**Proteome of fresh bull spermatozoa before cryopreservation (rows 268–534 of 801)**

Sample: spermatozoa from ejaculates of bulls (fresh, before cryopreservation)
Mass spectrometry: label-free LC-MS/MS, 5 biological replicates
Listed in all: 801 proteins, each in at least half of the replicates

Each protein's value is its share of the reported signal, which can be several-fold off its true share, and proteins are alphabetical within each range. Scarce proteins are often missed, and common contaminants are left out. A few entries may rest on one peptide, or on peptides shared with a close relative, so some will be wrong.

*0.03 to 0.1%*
A0A3Q1ML84 (Uncharacterized protein)
A0A4W2EMZ7 (VWFA domain-containing protein)
A0A4W2G4K9 (Phosphate carrier protein, mitochondrial)
A0A4W2GNQ9 (SPTY2D1 opposite strand)
A0A4W2I6S5 (Peptidase S1 domain-containing protein)
ACAD9 (Acyl-CoA dehydrogenase family member 9) [A0A4W2IHS5]
ACADS (Uncharacterized protein) [A0A4W2C6H4]
ACAT1 (Acetyl-CoA acetyltransferase, mitochondrial) [Q29RZ0]
C7orf61 (Chromosome 25 C7orf61 homolog) [A0A4W2FPI7]
CALR (Calreticulin) [P52193]
CCT3 (T-complex protein 1 subunit gamma) [Q3T0K2]
CCT4 (T-complex protein 1 subunit delta) [Q2T9X2]
CCT8 (T-complex protein 1 subunit theta) [Q3ZCI9]
CD9 (Tetraspanin) [A0A4W2C5B5]
CRISP3 (Cysteine-rich secretory protein 3-like) [A0A4W2IDB7]
CYCT (Cytochrome c 2) [Q3SZT9]
DNAI1 (Uncharacterized protein) [A0A4W2D6H1]
EFHC1 (Uncharacterized protein) [A0A4W2C0W3]
EPPK1 (Epiplakin 1) [A0A4W2C213]
ETFDH (Electron transfer flavoprotein-ubiquinone oxidoreductase, mitochondrial) [A0A452DIQ6]
IDH2 (Isocitrate dehydrogenase [NADP], mitochondrial) [Q04467]
LCN2 (Lipocalin 2) [A0A4W2EIJ4]
LOC616002 (Membrane cofactor protein) [Q2TA33]
NDUFA10 (NADH dehydrogenase [ubiquinone] 1 alpha subcomplex subunit 10, mitochondrial) [A0A3Q1LPX6]
NDUFB10 (NADH dehydrogenase [ubiquinone] 1 beta subcomplex subunit 10) [Q02373]
NME8 (NME/NM23 family member 8) [A0A4W2F5E5]
NNT (NAD(P) transhydrogenase, mitochondrial) [P11024]
NUP210L (Nucleoporin 210 like) [F1MNL6]
PFKP (ATP-dependent 6-phosphofructokinase) [A0A4W2HLN3]
PGAM2 (Phosphoglycerate mutase) [A0A4W2DPQ8]
PLEC (Plectin) [A0A4W2F8E6]
PLS3 (Plastin 3) [A0A4W2GJJ3]
RAB14 (Ras-related protein Rab-14) [Q3ZBG1]
RAB1A (RAB1A, member RAS oncogene family) [A0A4W2CDC6]
RSPH1 (Radial spoke head component 1) [A0A4W2F1J9]
S100A14 (Protein S100-A14) [Q3MHP3]
S100A16 (Protein S100-A16) [Q0VCM0]
S100A2 (Protein S100-A2) [P10462]
SAXO1 (Stabilizer of axonemal microtubules 1) [A0A3S5ZPV0]
SERPINB5 (Serpin B5) [A0A4W2HYJ4]
SPAG6 (Sperm associated antigen 6) [A0A4W2CGG5]
SUCLA2 (Succinate--CoA ligase) [F1MGC0]
SYPL1 (Synaptophysin like 1) [A0A3S5ZPC1]
TSSK2 (Testis specific serine kinase 2) [A0A4W2I0W3]
VAPA (Vesicle-associated membrane protein-associated protein A) [Q0VCY1]
WFDC2 (WAP four-disulfide core domain 2) [A0A4W2HZK3]

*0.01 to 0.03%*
A0A4W2BSW5 (ABC transporter domain-containing protein)
A0A4W2BUC2 (Acetyl-CoA acyltransferase 2)
A0A4W2C268 (Family with sequence similarity 24 member A)
A0A4W2CCQ4 (K Homology domain-containing protein)
A0A4W2CID8 (40S ribosomal protein S3)
A0A4W2CKE1 (Protein FAM24A)
A0A4W2D163 (Superoxide dismutase)
A0A4W2D3C9 (Calmodulin 2)
A0A4W2E3R5 (1-cysPrx_C domain-containing protein)
A0A4W2EAM8 (Testis expressed 29)
A0A4W2F2W5 (DJ-1/PfpI domain-containing protein)
A0A4W2FLG6 (Ig-like domain-containing protein)
A0A4W2I5W5 (SRCR domain-containing protein)
A1XEB1 (Myosin light chain)
ABHD10 (Palmitoyl-protein thioesterase ABHD10, mitochondrial) [Q5E9H9]
ACOT9 (Acyl-coenzyme A thioesterase 9, mitochondrial) [Q3SWX2]
ACSBG2 (Acyl-CoA synthetase bubblegum family member 2) [A0A4W2EPS9]
ACTA1 (Actin, alpha skeletal muscle) [P68138]
ACTL7B (Actin-like protein 7B) [Q32L91]
ACTR2 (Actin-related protein 2) [A7MB62]
ACTR3 (Actin-related protein 3) [P61157]
AK8 (Adenylate kinase 8) [A0A4W2BVV1]
ALDH4A1 (Delta-1-pyrroline-5-carboxylate dehydrogenase, mitochondrial) [A0A4W2IM37]
ANXA4 (Annexin) [A0A4W2DI68]
APOBEC3Z1 (DNA dC->dU-editing enzyme APOBEC-3G) [F1ML73]
ARF3 (Peptidylprolyl isomerase) [A0A4W2GDR3]
ARL8B (ADP ribosylation factor like GTPase 8B) [A0A4W2ITR7]
ARMC12 (Armadillo repeat containing 12) [A0A4W2E022]
ARMC4 (Armadillo repeat containing 4) [A0A4W2FB10]
ATP5MF (ATP synthase subunit f, mitochondrial) [A0A3Q1ML66]
ATP5MG (ATP synthase F(0) complex subunit g, mitochondrial) [Q28852]
ATP6V1B2 (V-type proton ATPase subunit B, brain isoform) [P31408]
ATP8 (ATP synthase protein 8) [Q45LV2]
AZU1 (Azurocidin 1) [A0A4W2IMA1]
BDH1 (Uncharacterized protein) [A0A4W2D5K9]
C26H10orf82 (Chromosome 26 C10orf82 homolog) [A0A3Q1MPL2]
C3 (Complement C3) [A0A4W2HFJ5]
CAMK4 (Calcium/calmodulin dependent protein kinase IV) [A0A4W2EPT1]
CAMTA1 (V-SNARE coiled-coil homology domain-containing protein) [A0A4W2CRQ1]
CANX (Calnexin) [A0A4W2D8Y0]
CAP1 (Adenylyl cyclase-associated protein 1) [Q3SYV4]
CAPN1 (Calpain-1 catalytic subunit) [A0A452DJ01]
CCDC105 (Coiled-coil domain containing 105) [A0A4W2G8R6]
CCDC63 (Coiled-coil domain-containing protein 63) [Q2T9W3]
CCL2 (C-C motif chemokine 2) [P28291]
CCT2 (T-complex protein 1 subunit beta) [Q3ZBH0]
CCT7 (T-complex protein 1 subunit eta) [Q2NKZ1]
CDC42 (Cell division control protein 42 homolog) [A0A4W2DEW8]
CDH1 (Cadherin-1) [A0A4W2CVC4]
CFAP161 (Cilia and flagella associated protein 161) [A0A4W2G024]
CFAP20 (Cilia- and flagella-associated protein 20) [Q6B857]
CFAP45 (Cilia and flagella associated protein 45) [A0A4W2F0C3]
CFAP57 (Cilia and flagella associated protein 57) [A0A4W2F912]
CFAP77 (Cilia and flagella associated protein 77) [A0A3Q1LJD6]
CKMT1 (Creatine kinase U-type, mitochondrial) [Q9TTK8]
CLIC1 (Chloride intracellular channel protein 1) [Q5E9B7]
COX3 (Cytochrome c oxidase subunit 3) [A0A068L9G5]
CPVL (Carboxypeptidase) [A0A4W2CME9]
CRAT (Carnitine O-acetyltransferase) [A0A4W2FS45]
CRNN (Cornulin) [A0A3Q1M0A1]
CSNK2A1 (Casein kinase 2 alpha 1) [A0A4W2GSN8]
CSNK2B (Casein kinase II subunit beta) [P67868]
CYB5B (Cytochrome b5 type B) [A0A3S5ZPI7]
CYCS (Cytochrome c) [P62894]
DNAH1 (Dynein axonemal heavy chain 1) [A0A4W2FB35]
DNAH10 (Dynein axonemal heavy chain 10) [A0A3Q1LNB4]
DNAH6 (Dynein axonemal heavy chain 6) [A0A4W2FJP8]
DNAL1 (Dynein axonemal light chain 1) [A0A3Q1LH42]
DNAL4 (Dynein light chain) [A0A4W2IHR9]
DUSP21 (Dual specificity phosphatase 21) [A0A4W2HTQ3]
DYNLT1 (Dynein light chain Tctex-type 1) [P63171]
ECHS1 (Enoyl-CoA hydratase, short chain 1) [A0A4W2GX53]
ECM1 (Extracellular matrix protein 1) [A0A4W2EUD4]
EEF1G (Elongation factor 1-gamma) [F1MG05]
EFCAB6 (Uncharacterized protein) [A0A4W2DZI5]
ELANE (Elastase, neutrophil expressed) [G3MWP1]
ENDOU (Uridylate-specific endoribonuclease) [A0A4W2CZZ5]
ENKUR (Enkurin, TRPC channel interacting protein) [A0A4W2IF38]
ETFA (Electron transfer flavoprotein subunit alpha) [A0A4W2FMA0]
ETFB (Electron transfer flavoprotein subunit beta) [A0A4W2G2Y4]
F1MWI1 (Clusterin)
FABP5 (Fatty acid-binding protein 5) [P55052]
FASN (Fatty acid synthase) [A0A4W2CRS0]
FSCN3 (Fascin) [A0A4W2CT73]
FTMT (Ferritin) [A0A4W2D4U1]
G3N090 (Uncharacterized protein)
GATAD2A (NADH dehydrogenase [ubiquinone] 1 alpha subcomplex subunit 13) [A0A4W2FLC3]
GDE1 (Glycerophosphodiester phosphodiesterase 1) [Q3T0T0]
GHITM (Growth hormone inducible transmembrane protein) [A0A4W2H7W2]
GOT2 (Aspartate aminotransferase) [A0A4W2CTQ1]
GPI (Glucose-6-phosphate isomerase) [Q3ZBD7]
GPX5 (Glutathione peroxidase) [A0A4W2FQC5]
GSR (Glutathione reductase) [A0A4W2EBW7]
H1-4 (H1.4 linker histone, cluster member) [G3MWV5]
HADH (Hydroxyacyl-Coenzyme A dehydrogenase) [Q2KJC5]
HAGH (Hydroxyacylglutathione hydrolase, mitochondrial) [A0A3Q1ND53]
HNRNPK (Heterogeneous nuclear ribonucleoprotein K) [A0A3Q1N9S5]
HSD17B10 (3-hydroxyacyl-CoA dehydrogenase type-2) [O02691]
HSDL2 (Hydroxysteroid dehydrogenase like 2) [A0A4W2HFD5]
HSP90AB1 (Heat shock protein HSP 90-beta) [G5E507]
HSPA1A (Heat shock 70kDa protein 1A) [K9ZRL4]
IARS2 (Isoleucine--tRNA ligase) [A0A4W2CUF5]
IDH3B (Isocitrate dehydrogenase) [A0A4W2G3Z1]
IQCF5 (IQ domain-containing protein F5) [A0A4W2BMW7]
IRGC (Interferon-gamma-inducible GTPase IFGGE protein) [F1MJY8]
JUP (Junction plakoglobin) [A0A3Q1M1M7]
LGB (Beta-lactoglobulin) [P02754]
LOC112443487 (Peptidase S1 domain-containing protein) [A0A3Q1M7X0]
LOC113879192 (Histone H2B subacrosomal variant) [A0A4W2HTI2]
LOC113888212 (Cancer/testis antigen 47A-like) [A0A4W2G5F1]
LOC113892977 (Lysozyme) [A0A4W2ECD7]
LOC113897149 (Uncharacterized protein) [A0A4W2ELB9]
LOC113900938 (Cytochrome c oxidase subunit 5B, mitochondrial) [A0A4W2FWM9]
LOC132343038 (Uncharacterized protein) [A0A3Q1M7U3]
LOC132344161 (COX6C domain-containing protein) [A0A3Q1LXK7]
LYZL4 (Lysozyme-like protein 4) [Q2T9N7]
MB (Myoglobin) [A0A4W2ICC9]
MDH1 (Malate dehydrogenase, cytoplasmic) [Q3T145]
MGC127695 (Cytochrome c oxidase subunit 7B2, mitochondrial) [Q3SZX1]
MLF1 (Myeloid leukemia factor 1) [Q32KY3]
MUC4 (Mucin 4, cell surface associated) [A0A3Q1LPY0]
MYL12A (Myosin regulatory light polypeptide 9) [A0A4W2CAD5]
NCCRP1 (NCCRP1, F-box associated domain containing) [G3N3T9]
NDUFA2 (NADH dehydrogenase [ubiquinone] 1 alpha subcomplex subunit 2) [Q02370]
NDUFA5 (NADH dehydrogenase [ubiquinone] 1 alpha subcomplex subunit 5) [A0A4W2CSL0]
NDUFA7 (NADH dehydrogenase [ubiquinone] 1 alpha subcomplex subunit 7) [Q05752]
NDUFA8 (NADH dehydrogenase [ubiquinone] 1 alpha subcomplex subunit 8) [A0A4W2GCG3]
NDUFB11 (NADH dehydrogenase [ubiquinone] 1 beta subcomplex subunit 11, mitochondrial) [Q8HXG5]
NDUFB3 (NADH dehydrogenase [ubiquinone] 1 beta subcomplex subunit 3) [A0A4W2ITX2]
NDUFB5 (NADH dehydrogenase [ubiquinone] 1 beta subcomplex subunit 5, mitochondrial) [Q02380]
NDUFB7 (NADH dehydrogenase [ubiquinone] 1 beta subcomplex subunit 7) [Q02368]
NDUFB9 (NADH dehydrogenase [ubiquinone] 1 beta subcomplex subunit 9) [Q02369]
NDUFS2 (NADH dehydrogenase [ubiquinone] iron-sulfur protein 2, mitochondrial) [P17694]
NDUFS3 (NADH dehydrogenase [ubiquinone] iron-sulfur protein 3, mitochondrial) [A0A4W2EKS6]
NDUFS4 (NADH dehydrogenase [ubiquinone] iron-sulfur protein 4, mitochondrial) [A0A3Q1NH87]
NDUFS6 (NADH dehydrogenase [ubiquinone] iron-sulfur protein 6, mitochondrial) [A0A4W2EDB5]
NDUFV2 (NADH dehydrogenase [ubiquinone] flavoprotein 2, mitochondrial) [A0A4W2BSI9]
NIBAN2 (Niban apoptosis regulator 2) [A0A4W2ELK0]
NME5 (NME/NM23 family member 5) [A0A4W2HNF9]
NME7 (NME/NM23 family member 7) [A0A4W2IFN3]
OXCT2 (Succinyl-CoA:3-ketoacid-coenzyme A transferase) [A1A4K9]
PEBP1 (Phosphatidylethanolamine-binding protein 1) [P13696]
PEBP4 (Phosphatidylethanolamine binding protein 4) [A0A4W2IF50]
PFN1 (Profilin-1) [P02584]
PLA2G7 (Platelet-activating factor acetylhydrolase) [Q28017]
PLCZ1 (Phosphoinositide phospholipase C) [A0A4W2EY96]
PPEF1 (Serine/threonine-protein phosphatase with EF-hands) [A0A4W2IDR2]
PPL (Periplakin) [F1N2K8]
PPP2R1A (Serine/threonine-protein phosphatase 2A 65 kDa regulatory subunit A alpha isoform) [Q32PI5]
PRDX6 (Peroxiredoxin-6) [O77834]
PRSS27 (Serine protease 27) [A0A4W2F9S7]
PSMA6 (Proteasome 20S subunit alpha 6) [A0A4W2CA91]
Q861V5 (Peptidyl-prolyl cis-trans isomerase)
QSOX1 (Sulfhydryl oxidase) [A0A4W2HBP0]
RAM1 (Ribonuclease A M1) [W0UVF3]
RAN (GTP-binding nuclear protein Ran) [Q3T054]
RHOA (Ras homolog family member A) [A0A4W2FLL1]
RIBC2 (RIB43A-like with coiled-coils protein 2) [Q32LJ7]
ROMO1 (Reactive oxygen species modulator 1) [A0A4W2FFW8]
ROPN1L (Rhophilin associated tail protein 1 like) [A0A4W2E3E3]
RPN1 (Dolichyl-diphosphooligosaccharide--protein glycosyltransferase subunit 1) [A0A4W2IMA4]
RPN2 (Dolichyl-diphosphooligosaccharide--protein glycosyltransferase subunit 2) [A0A4W2FM38]
RSPH6A (Radial spoke head 6 homolog A) [A0A4W2EKA8]
S100A11 (Protein S100) [A0A4W2INM3]
SAMM50 (SAMM50 sorting and assembly machinery component) [A0A4W2DU43]
SEPTIN7 (Septin) [A0A4W2HN56]
SERPINE2 (Serine protease inhibitor clade E member 2) [Q8HZY1]
SIRPD (Signal-regulatory protein delta) [Q2TA28]
SLC16A1 (Monocarboxylate transporter 1) [A0A4W2G637]
SLC25A1 (Tricarboxylate transport protein, mitochondrial) [F1MXY8]
SLC25A20 (Solute carrier family 25 member 20) [A0A4W2I1K3]
SLC25A5 (ADP/ATP translocase) [A0A3Q1MF55]
SLC2A5 (Solute carrier family 2, facilitated glucose transporter member 5) [A0A4W2EFQ9]
SLC6A14 (Transporter) [A5D7H9]
SPATA18 (Mitochondria-eating protein) [A0A3Q1MA49]
SPATA31F3 (Protein SPATA31F3) [Q32LN6]
SPATA32 (Spermatogenesis associated 32) [A0A4W2IE48]
TALDO1 (Transaldolase) [A0A4W2ILY2]
TCP1 (T-complex protein 1 subunit alpha) [A0A4W2D1A5]
TKT (Transketolase) [A7E3W4]
TMED10 (Transmembrane emp24 domain-containing protein 10) [Q5E971]
TMED7 (TIR domain-containing adapter molecule 2) [A0A4W2GDS7]
TMED9 (Transmembrane emp24 domain-containing protein 9) [Q3T133]
TMEM229B (Transmembrane protein 229B) [Q5EA70]
TMEM30A (Cytochrome c oxidase subunit 7A2, mitochondrial) [A0A4W2FXZ6]
TMEM89 (Transmembrane protein 89) [F1MVT3]
TMPRSS11BNL (Transmembrane protease serine) [A0A3Q1MRJ0]
TSBP (TSBP protein) [Q2KIZ0]
TUBB5 (Tubulin beta-5 chain) [Q2KJD0]
TXN (Thioredoxin) [O97680]
UBC (Polyubiquitin-C) [P0CH28]
UQCR10 (Cytochrome b-c1 complex subunit 9) [P00130]
UQCRH (Cytochrome b-c1 complex subunit 6, mitochondrial) [P00126]
UQCRQ (Cytochrome b-c1 complex subunit 8) [P13271]
YWHAB (14-3-3 protein beta/alpha) [A0A140T894]
YWHAE (14_3_3 domain-containing protein) [A0A4W2BLZ6]
YWHAG (14-3-3 protein gamma) [P68252]
ZPBP2 (Zona pellucida binding protein 2) [A0A4W2ILW1]

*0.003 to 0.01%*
A0A4W2D5V1 (NADH dehydrogenase [ubiquinone] 1 alpha subcomplex subunit 12)
A0A4W2DA93 (Transmembrane protease serine)
ADAM32 (ADAM metallopeptidase domain 32) [E1BG77]
AK3 (GTP:AMP phosphotransferase AK3, mitochondrial) [P08760]
AK7 (Nucleoside-diphosphate kinase) [A0A4W2G3T0]
ALDH9A1 (Calcium load-activated calcium channel) [A0A4W2DMC4]
BCAP31 (B-cell receptor-associated protein) [A0A4W2FNC1]
BRI3BP (BRI3 binding protein) [A0A4W2CUQ9]
BSG (Basigin) [A0A4W2IGB9]
CD177 (CD177 molecule) [A0A4W2GD80]
CHCHD3 (MICOS complex subunit MIC19) [Q5E9D3]
DNPEP (Aspartyl aminopeptidase) [A0A4W2CRT2]
EIF4A1 (RNA helicase) [A0A4W2C8Y2]
G5E6C5 (ADAM metallopeptidase domain 20)
LYZL1 (Lysozyme-like protein 1) [A0JNM6]
NDUFB4 (NADH dehydrogenase [ubiquinone] 1 beta subcomplex subunit 4) [P48305]
PRDX2 (Peroxiredoxin-2) [Q9BGI3]
SLC25A12 (Solute carrier family 25 member 12) [A0A4W2IDZ5]
SLC25A4 (ADP/ATP translocase 1) [P02722]
TEX37 (Testis expressed 37) [A0A4W2HMH2]
THY1 (Thy-1 cell surface antigen) [Q3SX33]
VAT1 (Vesicle amine transport 1) [A0A4W2IKJ9]
YWHAQ (14-3-3 protein theta) [A0A3Q1MQS3]